**PU1, Pullulanase 1, chloroplastic in Arabidopsis thaliana**

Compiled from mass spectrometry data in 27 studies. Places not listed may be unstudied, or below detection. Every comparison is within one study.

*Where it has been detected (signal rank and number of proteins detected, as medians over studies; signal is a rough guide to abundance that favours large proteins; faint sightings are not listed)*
shoot | no. 1300 of 4400 (3 studies, 740 to 3600)
leaf | no. 1200 of 3000 (6 studies, 390 to 2200)
seedling | no. 1700 of 5400 (9 studies, middle half 1300 to 2900)
leaf epidermis | no. 1500 of 3700 (1 study)
rosette | no. 1900 of 4000 (2 studies, 1600 to 2300)
whole plant | no. 2600 of 4800 (4 studies, 1600 to 5300)
leaf epidermis (Arabidopsis thaliana with Fusarium graminearum) | no. 2300 of 3600 (1 study)
seed | no. 3700 of 7800 (1 study)

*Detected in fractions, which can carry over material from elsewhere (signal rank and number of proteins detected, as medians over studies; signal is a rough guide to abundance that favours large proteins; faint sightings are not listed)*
leaf, chloroplasts | no. 360 of 1400 (1 study)

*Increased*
24 h white light vs 0 h (etiolated), in whole seedlings of Arabidopsis thaliana Col-0 grown 3 days in the dark: 2× (n=3)
48 h white light vs 0 h (etiolated), in whole seedlings of Arabidopsis thaliana Col-0 grown 3 days in the dark: 3.8× (n=3)
72 h white light vs 0 h (etiolated), in whole seedlings of Arabidopsis thaliana Col-0 grown 3 days in the dark: 7.2× (n=3)
96 h white light vs 0 h (etiolated), in whole seedlings of Arabidopsis thaliana Col-0 grown 3 days in the dark: 6.9× (n=3)

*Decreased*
pNHP1 line vs wild type, in leaves of 28-day-old Arabidopsis thaliana plants: 2.1× (n=3)
pNHP2 line vs wild type, in leaves of 28-day-old Arabidopsis thaliana plants: 2× (n=3)
proUBQ10::sfGFP-MfnG (OMY-producing) vs wild type, in shoots of 14-day-old Arabidopsis thaliana seedlings grown on MS Gelzan plates: 1.7× (n=3)
nitrogen starvation vs control with nitrogen, in Arabidopsis thaliana Col-0 plants: 2× (n=4)
nitrogen starvation vs control with nitrogen, in atg5 knockout, in Arabidopsis thaliana plants: 2.7× (n=4)
carbon starvation vs control with carbon, in atg7 knockout, in Arabidopsis thaliana plants: 3.3× (n=4)
nitrogen starvation vs control with nitrogen, in atg7 knockout, in Arabidopsis thaliana plants: 2.2× (n=4)
carbon starvation vs control with carbon, in atg8 nine-gene mutant, in Arabidopsis thaliana plants: 2.2× (n=4)